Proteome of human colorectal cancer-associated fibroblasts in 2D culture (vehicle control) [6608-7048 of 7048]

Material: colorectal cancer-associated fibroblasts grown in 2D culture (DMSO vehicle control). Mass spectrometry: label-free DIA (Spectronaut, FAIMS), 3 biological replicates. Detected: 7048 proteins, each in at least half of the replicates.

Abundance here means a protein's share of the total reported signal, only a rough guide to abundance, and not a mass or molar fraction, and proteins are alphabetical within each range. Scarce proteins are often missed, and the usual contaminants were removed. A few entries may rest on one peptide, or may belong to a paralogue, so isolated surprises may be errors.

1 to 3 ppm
gene	protein_id	description
ABCA1	O95477	Phospholipid-transporting ATPase ABCA1
ABCD4	O14678	Lysosomal cobalamin transporter ABCD4
ABCG2	Q9UNQ0	Broad substrate specificity ATP-binding cassette transporter ABCG2
ACOX2	Q99424	Peroxisomal acyl-coenzyme A oxidase 2
ADAM15	Q13444	Disintegrin and metalloproteinase domain-containing protein 15
ADCY7	P51828	Adenylate cyclase type 7
ALG3	Q92685	Dol-P-Man:Man(5)GlcNAc(2)-PP-Dol alpha-1,3-mannosyltransferase
ALG8	Q9BVK2	Dolichyl pyrophosphate Glc1Man9GlcNAc2 alpha-1,3-glucosyltransferase
AMACR	Q9UHK6	Alpha-methylacyl-CoA racemase
ANGEL1	Q9UNK9	Protein angel homolog 1
ANKRD13D	Q6ZTN6	Ankyrin repeat domain-containing protein 13D
ANKRD27	Q96NW4	Ankyrin repeat domain-containing protein 27
APBB2	Q92870	Amyloid beta precursor protein binding family B member 2
APC	P25054	Adenomatous polyposis coli protein
AQP1	P29972	Aquaporin-1
ARAP3	Q8WWN8	Arf-GAP with Rho-GAP domain, ANK repeat and PH domain-containing protein 3
AREL1	O15033	Apoptosis-resistant E3 ubiquitin protein ligase 1
ASNSD1	Q9NWL6	Asparagine synthetase domain-containing protein 1
ASPM	Q8IZT6	Abnormal spindle-like microcephaly-associated protein
ATXN1L	P0C7T5	Ataxin-1-like
AVEN	Q9NQS1	Cell death regulator Aven
B3GALNT1	O75752	UDP-GalNAc:beta-1,3-N-acetylgalactosaminyltransferase 1
B4GALNT1	Q00973	Beta-1,4 N-acetylgalactosaminyltransferase 1
BAG4	O95429	BAG family molecular chaperone regulator 4
BAP1	Q92560	Ubiquitin carboxyl-terminal hydrolase BAP1
BBX	Q8WY36	HMG box transcription factor BBX
BEND3	Q5T5X7	BEN domain-containing protein 3
BICRA	Q9NZM4	BRD4-interacting chromatin-remodeling complex-associated protein
BSDC1	Q9NW68	BSD domain-containing protein 1
BTBD8	Q5XKL5	BTB/POZ domain-containing protein 8
BTD	P43251	Biotinidase
C19orf47	Q8N9M1	Uncharacterized protein C19orf47
C1GALT1C1	Q96EU7	C1GALT1-specific chaperone 1
C3	P01024	Complement C3
C9orf72	Q96LT7	Guanine nucleotide exchange factor C9orf72
CACNA1C	Q13936	Voltage-dependent L-type calcium channel subunit alpha-1C
CASP10	Q92851	Caspase-10
CASP2	P42575	Caspase-2
CCDC186	Q7Z3E2	Coiled-coil domain-containing protein 186
CCDC28A	Q8IWP9	Coiled-coil domain-containing protein 28A
CCN4	O95388	CCN family member 4
CCNB2	O95067	G2/mitotic-specific cyclin-B2
CCNT1	O60563	Cyclin-T1
CCP110	O43303	Centriolar coiled-coil protein of 110 kDa
CD200	P41217	OX-2 membrane glycoprotein
CDC45	O75419	Cell division control protein 45 homolog
CDH13	P55290	Cadherin-13
CDR2	Q01850	Cerebellar degeneration-related protein 2
CEMIP2	Q9UHN6	Cell surface hyaluronidase CEMIP2
CENPE	Q02224	Centromere-associated protein E
CEP290	O15078	Centrosomal protein of 290 kDa
CEP68	Q76N32	Centrosomal protein of 68 kDa
CEP89	Q96ST8	Centrosomal protein of 89 kDa
CFAP410	O43822	Cilia- and flagella-associated protein 410
CHCHD5	Q9BSY4	Coiled-coil-helix-coiled-coil-helix domain-containing protein 5
CKAP2	Q8WWK9	Cytoskeleton-associated protein 2
CLEC16A	Q2KHT3	Protein CLEC16A
CLN3	Q13286	Battenin
CLUAP1	Q96AJ1	Clusterin-associated protein 1
CMC4	P56277	Cx9C motif-containing protein 4
CMIP	Q8IY22	C-Maf-inducing protein
CMTR2	Q8IYT2	Cap-specific mRNA (nucleoside-2'-O-)-methyltransferase 2
CNK3/IPCEF1/CNKSR3	G9CGD6	CNK3/IPCEF1 fusion protein
CNKSR2	Q8WXI2	Connector enhancer of kinase suppressor of ras 2
CNOT11	Q9UKZ1	CCR4-NOT transcription complex subunit 11
COL7A1	Q02388	Collagen alpha-1(VII) chain
COP1	Q8NHY2	E3 ubiquitin-protein ligase COP1
COQ3	Q9NZJ6	Ubiquinone biosynthesis O-methyltransferase, mitochondrial
CPM	P14384	Carboxypeptidase M
CPNE2	Q96FN4	Copine-2
CRBN	Q96SW2	Protein cereblon
CRPPA	A4D126	D-ribitol-5-phosphate cytidylyltransferase
CRTC2	Q53ET0	CREB-regulated transcription coactivator 2
CTDSP2	O14595	Carboxy-terminal domain RNA polymerase II polypeptide A small phosphatase 2
CTNNA3	Q9UI47	Catenin alpha-3
CTNNAL1	Q9UBT7	Alpha-catulin
DAAM1	Q9Y4D1	Disheveled-associated activator of morphogenesis 1
DAG1	Q14118	Dystroglycan 1
DCAF11	Q8TEB1	DDB1- and CUL4-associated factor 11
DCP2	Q8IU60	m7GpppN-mRNA hydrolase
DCTPP1	Q9H773	dCTP pyrophosphatase 1
DEF8	Q6ZN54	Differentially expressed in FDCP 8 homolog
DENND5B	Q6ZUT9	DENN domain-containing protein 5B
DHX40	Q8IX18	Probable ATP-dependent RNA helicase DHX40
DNAAF2	Q9NVR5	Protein kintoun
DNAAF9	Q5TEA3	Dynein axonemal assembly factor 9
DNAJB9	Q9UBS3	DnaJ homolog subfamily B member 9
DPH2	Q9BQC3	2-(3-amino-3-carboxypropyl)histidine synthase subunit 2
DPH6	Q7L8W6	Diphthine--ammonia ligase
DSEL	Q8IZU8	Dermatan-sulfate epimerase-like protein
DTD2	Q96FN9	D-aminoacyl-tRNA deacylase 2
DTNA	Q9Y4J8	Dystrobrevin alpha
DTWD2	Q8NBA8	tRNA-uridine aminocarboxypropyltransferase 2
DTX3	Q8N9I9	Probable E3 ubiquitin-protein ligase DTX3
DUSP22	Q9NRW4	Dual specificity protein phosphatase 22
DZIP1L	Q8IYY4	Cilium assembly protein DZIP1L
EDRF1	Q3B7T1	Erythroid differentiation-related factor 1
EFEMP2	O95967	EGF-containing fibulin-like extracellular matrix protein 2
EFR3B	Q9Y2G0	Protein EFR3 homolog B
ELOVL1	Q9BW60	Very long chain fatty acid elongase 1
ENTPD5	O75356	Nucleoside diphosphate phosphatase ENTPD5
EPHA3	P29320	Ephrin type-A receptor 3
EPM2A	O95278	Laforin
ERMP1	Q7Z2K6	Endoplasmic reticulum metallopeptidase 1
EVA1B	Q9NVM1	Protein eva-1 homolog B
EZH1	Q92800	Histone-lysine N-methyltransferase EZH1
EZH2	Q15910	Histone-lysine N-methyltransferase EZH2
FAAP100	Q0VG06	Fanconi anemia core complex-associated protein 100
FADD	Q13158	FAS-associated death domain protein
FAM111B	Q6SJ93	Serine protease FAM111B
FAM177A1	Q8N128	Protein FAM177A1
FAM200C	Q8IZ13	Protein FAM200C
FAR1	Q8WVX9	Fatty acyl-CoA reductase 1
FASTKD2	Q9NYY8	FAST kinase domain-containing protein 2, mitochondrial
FBXL17	Q9UF56	F-box/LRR-repeat protein 17
FBXL2	Q9UKC9	F-box/LRR-repeat protein 2
FBXL7	Q9UJT9	F-box/LRR-repeat protein 7
FBXW9	Q5XUX1	F-box/WD repeat-containing protein 9
FEM1A	Q9BSK4	Protein fem-1 homolog A
FEM1B	Q9UK73	Protein fem-1 homolog B
FGD1	P98174	FYVE, RhoGEF and PH domain-containing protein 1
FLI1	Q01543	Friend leukemia integration 1 transcription factor
FLRT2	O43155	Leucine-rich repeat transmembrane protein FLRT2
FOXC2	Q99958	Forkhead box protein C2
FOXP4	Q8IVH2	Forkhead box protein P4
FRA10AC1	Q70Z53	Protein FRA10AC1
FRMD3	A2A2Y4	FERM domain-containing protein 3
FRS2	Q8WU20	Fibroblast growth factor receptor substrate 2
GAB1	Q13480	GRB2-associated-binding protein 1
GAN	Q9H2C0	Gigaxonin
GBA2	Q9HCG7	Non-lysosomal glucosylceramidase
GFOD2	Q3B7J2	Glucose-fructose oxidoreductase domain-containing protein 2
GMIP	Q9P107	GEM-interacting protein
GOLM1	Q8NBJ4	Golgi membrane protein 1
GON4L	Q3T8J9	GON-4-like protein
GPAT3	Q53EU6	Glycerol-3-phosphate acyltransferase 3
GPATCH2	Q9NW75	G patch domain-containing protein 2
GPR155	Q7Z3F1	Lysosomal cholesterol signaling protein
GPR180	Q86V85	Integral membrane protein GPR180
GPS2	Q13227	G protein pathway suppressor 2
GRAMD2B	Q96HH9	GRAM domain-containing protein 2B
HDDC3	Q8N4P3	Guanosine-3',5'-bis(diphosphate) 3'-pyrophosphohydrolase MESH1
HEATR6	Q6AI08	HEAT repeat-containing protein 6
HEG1	Q9ULI3	Protein HEG homolog 1
HEMK2	Q9Y5N5	Methyltransferase HEMK2
HMGN1	P05114	Non-histone chromosomal protein HMG-14
HMGN5	P82970	High mobility group nucleosome-binding domain-containing protein 5
HPS1	Q92902	BLOC-3 complex member HPS1
HSD17B8	Q92506	(3R)-3-hydroxyacyl-CoA dehydrogenase
HYCC2	Q8IXS8	Hyccin 2
IFNGR1	P15260	Interferon gamma receptor 1
IFT57	Q9NWB7	Intraflagellar transport protein 57 homolog
IFT88	Q13099	Intraflagellar transport protein 88 homolog
IGFBP4	P22692	Insulin-like growth factor-binding protein 4
IL1RAPL1	Q9NZN1	Interleukin-1 receptor accessory protein-like 1
IQCB1	Q15051	IQ calmodulin-binding motif-containing protein 1
ITFG2	Q969R8	KICSTOR complex protein ITFG2
ITM2C	Q9NQX7	Integral membrane protein 2C
JADE2	Q9NQC1	E3 ubiquitin-protein ligase Jade-2
JMJD1C	Q15652	Probable JmjC domain-containing histone demethylation protein 2C
JMY	Q8N9B5	Junction-mediating and -regulatory protein
KAT2B	Q92831	Histone acetyltransferase KAT2B
KATNIP	O60303	Katanin-interacting protein
KBTBD6	Q86V97	Kelch repeat and BTB domain-containing protein 6
KCTD6	Q8NC69	BTB/POZ domain-containing protein KCTD6
KCTD7	Q96MP8	BTB/POZ domain-containing protein KCTD7
KIF21A	Q7Z4S6	Kinesin-like protein KIF21A
KIF4A	O95239	Chromosome-associated kinesin KIF4A
KLF13	Q9Y2Y9	Krueppel-like factor 13
KPTN	Q9Y664	KICSTOR complex protein kaptin
KRT18	P05783	Keratin, type I cytoskeletal 18
LAGE3	Q14657	EKC/KEOPS complex subunit LAGE3
LCOR	Q96JN0	Ligand-dependent corepressor
LENG1	Q96BZ8	Leukocyte receptor cluster member 1
LEPROT	O15243	Leptin receptor gene-related protein
LIAS	O43766	Lipoyl synthase, mitochondrial
LIN9	Q5TKA1	Protein lin-9 homolog
LRIF1	Q5T3J3	Ligand-dependent nuclear receptor-interacting factor 1
LYST	Q99698	Lysosomal-trafficking regulator
MACO1	Q8N5G2	Macoilin
MAGI3	Q5TCQ9	Membrane-associated guanylate kinase, WW and PDZ domain-containing protein 3
MANBAL	Q9NQG1	Protein MANBAL
MAP2	P11137	Microtubule-associated protein 2
MARK1	Q9P0L2	Serine/threonine-protein kinase MARK1
MASTL	Q96GX5	Serine/threonine-protein kinase greatwall
MBD1	Q9UIS9	Methyl-CpG-binding domain protein 1
MCM8	Q9UJA3	DNA helicase MCM8
MCOLN1	Q9GZU1	Mucolipin-1
METAP1D	Q6UB28	Methionine aminopeptidase 1D, mitochondrial
METTL8	Q9H825	tRNA N(3)-cytidine methyltransferase METTL8, mitochondrial
MEX3C	Q5U5Q3	RNA-binding E3 ubiquitin-protein ligase MEX3C
MGMT	P16455	Methylated-DNA--protein-cysteine methyltransferase
MLX	Q9UH92	Max-like protein X
MRFAP1	Q9Y605	MORF4 family-associated protein 1
MRTFA	Q969V6	Myocardin-related transcription factor A
MTRES1	Q9P0P8	Mitochondrial transcription rescue factor 1
MTRF1L	Q9UGC7	Peptide chain release factor 1-like, mitochondrial
MUS81	Q96NY9	Structure-specific endonuclease subunit MUS81
MUSK	O15146	Muscle, skeletal receptor tyrosine-protein kinase
MVB12B	Q9H7P6	Multivesicular body subunit 12B
MYH11	P35749	Myosin-11
NABP2	Q9BQ15	SOSS complex subunit B1
NACAD	O15069	NAC-alpha domain-containing protein 1
NAGPA	Q9UK23	N-acetylglucosamine-1-phosphodiester alpha-N-acetylglucosaminidase
NDST1	P52848	Bifunctional heparan sulfate N-deacetylase/N-sulfotransferase 1
NDST2	P52849	Bifunctional heparan sulfate N-deacetylase/N-sulfotransferase 2
NEGR1	Q7Z3B1	Neuronal growth regulator 1
NEO1	Q92859	Neogenin
NHSL1	Q5SYE7	NHS-like protein 1
NIN	Q8N4C6	Ninein
NOL8	Q76FK4	Nucleolar protein 8
NPHP3	Q7Z494	Nephrocystin-3
NPRL2	Q8WTW4	GATOR1 complex protein NPRL2
NSMCE1	Q8WV22	Non-structural maintenance of chromosomes element 1 homolog
OSTM1	Q86WC4	Osteopetrosis-associated transmembrane protein 1
PALMD	Q9NP74	Palmdelphin
PCDHB8/PCDHB10	Q9UN66	Protocadherin beta-8
PCNX3	Q9H6A9	Pecanex-like protein 3
PDGFRA	P16234	Platelet-derived growth factor receptor alpha
PERP	Q96FX8	p53 apoptosis effector related to PMP-22
PGAP6	Q9HCN3	Post-GPI attachment to proteins factor 6
PHC1	P78364	Polyhomeotic-like protein 1
PHF12	Q96QT6	PHD finger protein 12
PHLDB3	Q6NSJ2	Pleckstrin homology-like domain family B member 3
PIGX	Q8TBF5	GPI alpha-1,4-mannosyltransferase I, stabilizing subunit
PIK3R1	P27986	Phosphatidylinositol 3-kinase regulatory subunit alpha
PITPNC1	Q9UKF7	Cytoplasmic phosphatidylinositol transfer protein 1
PLAU	P00749	Urokinase-type plasminogen activator
PLEKHA8P1	O95397	Putative protein PLEKHA9
PLEKHG4	Q58EX7	Puratrophin-1
PLPP6	Q8IY26	Polyisoprenoid diphosphate/phosphate phosphohydrolase PLPP6
PLSCR4	Q9NRQ2	Phospholipid scramblase 4
PM20D2	Q8IYS1	Xaa-Arg dipeptidase
POC1A	Q8NBT0	POC1 centriolar protein homolog A
PPP2R3C	Q969Q6	Serine/threonine-protein phosphatase 2A regulatory subunit B'' subunit gamma
PSEN2	P49810	Presenilin-2
PTCD1	O75127	Pentatricopeptide repeat-containing protein 1, mitochondrial
PTK2B	Q14289	Protein-tyrosine kinase 2-beta
PTP4A3	O75365	Protein tyrosine phosphatase type IVA 3
PTPRF	P10586	Receptor-type tyrosine-protein phosphatase F
QSER1	Q2KHR3	Glutamine and serine-rich protein 1
RABEP2	Q9H5N1	Rab GTPase-binding effector protein 2
RAC3	P60763	Ras-related C3 botulinum toxin substrate 3
RAD51C	O43502	DNA repair protein RAD51 homolog 3
RASSF3	Q86WH2	Ras association domain-containing protein 3
RASSF5	Q8WWW0	Ras association domain-containing protein 5
RBM41	Q96IZ5	RNA-binding protein 41
RGL3	Q3MIN7	Ral guanine nucleotide dissociation stimulator-like 3
RGPD5	Q99666	RANBP2-like and GRIP domain-containing protein 5/6
RHBDF2	Q6PJF5	Inactive rhomboid protein 2
RHPN2	Q8IUC4	Rhophilin-2
RIC8B	Q9NVN3	Chaperone Ric-8B
RIPOR2	Q9Y4F9	Rho family-interacting cell polarization regulator 2
RIT1	Q92963	GTP-binding protein Rit1
RNF141	Q8WVD5	RING finger protein 141
RNPC3	Q96LT9	RNA-binding region-containing protein 3
RNPEPL1	Q9HAU8	Aminopeptidase RNPEPL1
RPF1	Q9H9Y2	Ribosome production factor 1
RPS6KC1	Q96S38	Ribosomal protein S6 kinase delta-1
RRN3	Q9NYV6	RNA polymerase I-specific transcription initiation factor RRN3
RUNDC1	Q96C34	RUN domain-containing protein 1
RYBP	Q8N488	RING1 and YY1-binding protein
S100A9	P06702	Protein S100-A9
SEC11C	Q9BY50	Signal peptidase complex catalytic subunit SEC11C
SECISBP2	Q96T21	Selenocysteine insertion sequence-binding protein 2
SEL1L3	Q68CR1	Protein sel-1 homolog 3
SENP6	Q9GZR1	Sentrin-specific protease 6
SERGEF	Q9UGK8	Secretion-regulating guanine nucleotide exchange factor
SERPINE2	P07093	Glia-derived nexin
SETD5	Q9C0A6	Histone-lysine N-methyltransferase SETD5
SFMBT1	Q9UHJ3	Scm-like with four MBT domains protein 1
SGMS2	Q8NHU3	Phosphatidylcholine:ceramide cholinephosphotransferase 2
SH2B3	Q9UQQ2	SH2B adapter protein 3
SHROOM2	Q13796	Protein Shroom2
SIK2	Q9H0K1	Serine/threonine-protein kinase SIK2
SKI	P12755	Ski oncogene
SLBP	Q14493	Histone RNA hairpin-binding protein
SLC25A21	Q9BQT8	Mitochondrial 2-oxodicarboxylate carrier
SLC25A28	Q96A46	Mitoferrin-2
SLC25A32	Q9H2D1	Solute carrier family 25 member 32
SLC25A40	Q8TBP6	Mitochondrial glutathione transporter SLC25A40
SLC26A11	Q86WA9	Sodium-independent sulfate anion transporter
SLC27A3	Q5K4L6	Long-chain fatty acid transport protein 3
SLC38A1	Q9H2H9	Sodium-coupled neutral amino acid symporter 1
SLC43A1	O75387	Large neutral amino acids transporter small subunit 3
SLC9A9	Q8IVB4	Sodium/hydrogen exchanger 9
SLF2	Q8IX21	SMC5-SMC6 complex localization factor protein 2
SMCR8	Q8TEV9	Guanine nucleotide exchange protein SMCR8
SMURF1	Q9HCE7	E3 ubiquitin-protein ligase SMURF1
SMYD4	Q8IYR2	Protein-lysine N-methyltransferase SMYD4
SNTB1	Q13884	Beta-1-syntrophin
SOWAHC	Q53LP3	Ankyrin repeat domain-containing protein SOWAHC
SP1	P08047	Transcription factor Sp1
SP3	Q02447	Transcription factor Sp3
SPTA1	P02549	Spectrin alpha chain, erythrocytic 1
SREBF2	Q12772	Sterol regulatory element-binding protein 2
ST7	Q9NRC1	Suppressor of tumorigenicity 7 protein
STK16	O75716	Serine/threonine-protein kinase 16
STK32C	Q86UX6	Serine/threonine-protein kinase 32C
STX11	O75558	Syntaxin-11
STX3	Q13277	Syntaxin-3
STX7	O15400	Syntaxin-7
SV2A	Q7L0J3	Synaptic vesicle glycoprotein 2A
SYDE2	Q5VT97	Rho GTPase-activating protein SYDE2
SYT1	P21579	Synaptotagmin-1
TANGO6	Q9C0B7	Transport and Golgi organization protein 6 homolog
TARBP1	Q13395	tRNA (guanosine(18)-2'-O)-methyltransferase TARBP1
TASOR2	Q5VWN6	Protein TASOR 2
TBC1D20	Q96BZ9	TBC1 domain family member 20
TBC1D22B	Q9NU19	TBC1 domain family member 22B
TCEA3	O75764	Transcription elongation factor A protein 3
TENT4B	Q8NDF8	Terminal nucleotidyltransferase 4B
TFDP1	Q14186	Transcription factor Dp-1
THEMIS2	Q5TEJ8	Protein THEMIS2
TIGD5	Q53EQ6	Tigger transposable element-derived protein 5
TLK2	Q86UE8	Serine/threonine-protein kinase tousled-like 2
TMCC1	O94876	Transmembrane and coiled-coil domains protein 1
TMEM119	Q4V9L6	Transmembrane protein 119
TMEM126B	Q8IUX1	Complex I assembly factor TMEM126B, mitochondrial
TMEM175	Q9BSA9	Endosomal/lysosomal proton channel TMEM175
TMEM59	Q9BXS4	Transmembrane protein 59
TMPPE	Q6ZT21	Transmembrane protein with metallophosphoesterase domain
TRAF3IP1	Q8TDR0	TRAF3-interacting protein 1
TRAF5	O00463	TNF receptor-associated factor 5
TRAPPC6A	O75865	Trafficking protein particle complex subunit 6A
TRIM34	Q9BYJ4	E3 ubiquitin-protein ligase TRIM34
TRIM8	Q9BZR9	E3 ubiquitin-protein ligase TRIM8
TRIR	Q9BQ61	Telomerase RNA component interacting RNase
TRMT13	Q9NUP7	tRNA:m(4)X modification enzyme TRM13 homolog
TRO	Q12816	Trophinin
TSEN54	Q7Z6J9	tRNA-splicing endonuclease subunit Sen54
TSHZ3	Q63HK5	Teashirt homolog 3
TTC3	P53804	E3 ubiquitin-protein ligase TTC3
TXNDC11	Q6PKC3	Thioredoxin domain-containing protein 11
TYSND1	Q2T9J0	Peroxisomal leader peptide-processing protease
TYW1	Q9NV66	S-adenosyl-L-methionine-dependent tRNA 4-demethylwyosine synthase TYW1
UBN1	Q9NPG3	Ubinuclein-1
UGCG	Q16739	Ceramide glucosyltransferase
UIMC1	Q96RL1	BRCA1-A complex subunit RAP80
USP20	Q9Y2K6	Ubiquitin carboxyl-terminal hydrolase 20
VARS2	Q5ST30	Valine--tRNA ligase, mitochondrial
VLDLR	P98155	Very low-density lipoprotein receptor
WDHD1	O75717	WD repeat and HMG-box DNA-binding protein 1
WDR20	Q8TBZ3	WD repeat-containing protein 20
WDR62	O43379	WD repeat-containing protein 62
WNK4	Q96J92	Serine/threonine-protein kinase WNK4
WNT2B	Q93097	Protein Wnt-2b
ZDHHC12	Q96GR4	Palmitoyltransferase ZDHHC12
ZDHHC18	Q9NUE0	Palmitoyltransferase ZDHHC18
ZDHHC24	Q6UX98	Probable palmitoyltransferase ZDHHC24
ZDHHC8	Q9ULC8	Palmitoyltransferase ZDHHC8
ZEB2	O60315	Zinc finger E-box-binding homeobox 2
ZFAND3	Q9H8U3	AN1-type zinc finger protein 3
ZFHX4	Q86UP3	Zinc finger homeobox protein 4
ZFYVE27	Q5T4F4	Protrudin
ZNF217	O75362	Zinc finger protein 217
ZNF316	A6NFI3	Zinc finger protein 316
ZNF358	Q9NW07	Zinc finger protein 358
ZNF532	Q9HCE3	Zinc finger protein 532
ZNF654	Q8IZM8	Zinc finger protein 654
ZNF771	Q7L3S4	Zinc finger protein 771
ZNF830	Q96NB3	Zinc finger protein 830
ZNHIT6	Q9NWK9	Box C/D snoRNA protein 1
ZZZ3	Q8IYH5	ZZ-type zinc finger-containing protein 3

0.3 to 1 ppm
gene	protein_id	protein_name
ABCC10	Q5T3U5	ATP-binding cassette sub-family C member 10
ACAP3	Q96P50	Arf-GAP with coiled-coil, ANK repeat and PH domain-containing protein 3
ADAMTS7	Q9UKP4	A disintegrin and metalloproteinase with thrombospondin motifs 7
ALG12	Q9BV10	Dol-P-Man:Man(7)GlcNAc(2)-PP-Dol alpha-1,6-mannosyltransferase
AP5S1	Q9NUS5	AP-5 complex subunit sigma-1
ASTE1	Q2TB18	Single-strand DNA endonuclease ASTE1
BHMT2	Q9H2M3	S-methylmethionine--homocysteine S-methyltransferase BHMT2
CAMKMT	Q7Z624	Calmodulin-lysine N-methyltransferase
CENPU	Q71F23	Centromere protein U
CEP104	O60308	Centrosomal protein of 104 kDa
CEP78	Q5JTW2	Centrosomal protein of 78 kDa
CHD6	Q8TD26	Chromodomain-helicase-DNA-binding protein 6
DMPK	Q09013	Myotonin-protein kinase
DPH7	Q9BTV6	Diphthine methyltransferase
DYNC2I1	Q8WVS4	Cytoplasmic dynein 2 intermediate chain 1
DYSF	O75923	Dysferlin
E4F1	Q66K89	Transcription factor E4F1
EPPK1	P58107	Epiplakin
ESPNL	Q6ZVH7	Espin-like protein
FAM169A	Q9Y6X4	Soluble lamin-associated protein of 75 kDa
FAT4	Q6V0I7	Protocadherin Fat 4
FBXO31	Q5XUX0	F-box only protein 31
FILIP1	Q7Z7B0	Filamin-A-interacting protein 1
FMO3	P31513	Flavin-containing monooxygenase 3
GPC1	P35052	Glypican-1
HSD3B7	Q9H2F3	3 beta-hydroxysteroid dehydrogenase type 7
HSPB7	Q9UBY9	Heat shock protein beta-7
INPP4B	O15327	Inositol polyphosphate 4-phosphatase type II
JPT2	Q9H910	Jupiter microtubule associated homolog 2
KANSL1	Q7Z3B3	KAT8 regulatory NSL complex subunit 1
KIAA1671	Q9BY89	Uncharacterized protein KIAA1671
KNOP1	Q1ED39	Lysine-rich nucleolar protein 1
LMBRD2	Q68DH5	G-protein coupled receptor-associated protein LMBRD2
LTBR	P36941	Tumor necrosis factor receptor superfamily member 3
LYSMD1	Q96S90	LysM and putative peptidoglycan-binding domain-containing protein 1
MARCKSL1	P49006	MARCKS-related protein
MPND	Q8N594	MPN domain-containing protein
MSR1	P21757	Macrophage scavenger receptor types I and II
OGFOD2	Q6N063	2-oxoglutarate and iron-dependent oxygenase domain-containing protein 2
PCDH7	O60245	Protocadherin-7
PLA2R1	Q13018	Secretory phospholipase A2 receptor
POMGNT2	Q8NAT1	Protein O-linked-mannose beta-1,4-N-acetylglucosaminyltransferase 2
PPP1R3E	Q9H7J1	Protein phosphatase 1 regulatory subunit 3E
PRR12	Q9ULL5	Proline-rich protein 12
RBL1	P28749	Retinoblastoma-like protein 1
RFFL	Q8WZ73	E3 ubiquitin-protein ligase rififylin
RRAD	P55042	GTP-binding protein RAD
SCMH1	Q96GD3	Polycomb protein SCMH1
SDC2	P34741	Syndecan-2
SHPRH	Q149N8	E3 ubiquitin-protein ligase SHPRH
SLC19A1	P41440	Reduced folate transporter
SLC2A10	O95528	Solute carrier family 2, facilitated glucose transporter member 10
SLC39A7	Q92504	Zinc transporter SLC39A7
SLC5A3	P53794	Sodium/myo-inositol cotransporter
SMAD9	O15198	Mothers against decapentaplegic homolog 9
SNRK	Q9NRH2	SNF-related serine/threonine-protein kinase
SOX11/SOX4	P35716	Transcription factor SOX-11
SUPT7L	O94864	STAGA complex 65 subunit gamma
SYTL2	Q9HCH5	Synaptotagmin-like protein 2
TBC1D1	Q86TI0	TBC1 domain family member 1
TCHP	Q9BT92	Trichoplein keratin filament-binding protein
TEAD4	Q15561	Transcriptional enhancer factor TEF-3
TMEM184C	Q9NVA4	Transmembrane protein 184C
TMEM38B	Q9NVV0	Trimeric intracellular cation channel type B
TMTC2	Q8N394	Protein O-mannosyl-transferase TMTC2
TRAPPC14	Q8WVR3	Trafficking protein particle complex subunit 14
UNC93B1	Q9H1C4	Protein unc-93 homolog B1
UNKL	Q9H9P5	Putative E3 ubiquitin-protein ligase UNKL
USP33	Q8TEY7	Ubiquitin carboxyl-terminal hydrolase 33
WIPF1	O43516	WAS/WASL-interacting protein family member 1
ZBTB1	Q9Y2K1	Zinc finger and BTB domain-containing protein 1
ZNF428	Q96B54	Zinc finger protein 428

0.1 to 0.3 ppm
gene_name	accession	protein_name
ARHGAP26	Q9UNA1	Rho GTPase-activating protein 26
ARPP19	P56211	cAMP-regulated phosphoprotein 19
CIZ1	Q9ULV3	Cip1-interacting zinc finger protein
LRP12	Q9Y561	Low-density lipoprotein receptor-related protein 12
LRRC8D	Q7L1W4	Volume-regulated anion channel subunit LRRC8D